== Sus scrofa GPRC5B G protein-coupled receptor class C group 5 member B [A0A480W2U9] ==

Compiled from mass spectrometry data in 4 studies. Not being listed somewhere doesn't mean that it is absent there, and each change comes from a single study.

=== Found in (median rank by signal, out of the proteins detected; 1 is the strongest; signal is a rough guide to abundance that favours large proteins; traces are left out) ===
* caudate nucleus; #3200 of 5100 (1 study)

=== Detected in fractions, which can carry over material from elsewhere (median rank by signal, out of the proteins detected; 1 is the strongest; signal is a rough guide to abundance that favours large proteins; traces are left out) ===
* milk, extracellular vesicles; #42 of 280 (1 study)
* seminal plasma, extracellular vesicles; #370 of 1300 (2 studies, 260 to 490)